## Plasmodium falciparum nuclear proteins captured by an H3K4-dimethylated histone H3 tail peptide

Biotinylated histone H3 tail peptides dimethylated at lysine 4 were incubated with native nuclear extract from mixed asexual blood-stage P. falciparum. What they captured was compared with the capture by unmodified H3 peptide. In eukaryotes, H3K4 methylation marks active promoters and is read by PHD-finger and other reader domains.

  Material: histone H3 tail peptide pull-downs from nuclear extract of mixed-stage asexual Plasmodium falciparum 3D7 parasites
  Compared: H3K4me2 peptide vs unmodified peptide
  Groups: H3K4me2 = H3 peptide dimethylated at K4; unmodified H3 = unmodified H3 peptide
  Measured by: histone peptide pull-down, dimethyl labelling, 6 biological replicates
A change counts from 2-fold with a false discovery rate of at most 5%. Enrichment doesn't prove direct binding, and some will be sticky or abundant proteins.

Of 793 proteins tested, 12 were enriched.

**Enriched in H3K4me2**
  PF3D7_0927100 (Uncharacterized protein): 41x, 2/2 agree
  PF3D7_1252400: 19x, 3/3 agree
  PF3D7_1014600 (Transcriptional coactivator ADA2): 5.6x, 6/6 agree
  PF3D7_1008100 (Zinc finger protein, putative): 4.7x, 6/6 agree
  PF3D7_0823300 (histone acetyltransferase): 3.9x, 6/6 agree
  PF3D7_0403900 (SET domain protein, putative): 3.4x, 5/5 agree
  PF3D7_1402800 (Uncharacterized protein): 3.2x, 6/6 agree
  PF3D7_0629200 (DnaJ protein, putative): 2.8x, 6/6 agree
  PF3D7_1105100 (Histone H2B): 2.7x, 6/6 agree
  PF3D7_0508800: 2.4x, 6/6 agree
  PF3D7_1014700 (Prohibitin): 2.3x, 5/6 agree
  PF3D7_1356800 (Serine/threonine protein kinase, putative): 2.1x, 6/6 agree

A SAGA-like set of proteins is enriched: the GCN5 histone acetyltransferase, the coactivator ADA2, the PHD-finger protein PHD1 (PF3D7_1008100) and PF3D7_1402800. A SET-domain protein and prohibitin are also enriched. Histone H2B appears here as well, probably through histone–histone interactions with the peptide, not through a reader domain. The six replicates are three independent nuclear extracts, each measured as a forward and a label-swapped reverse pull-down.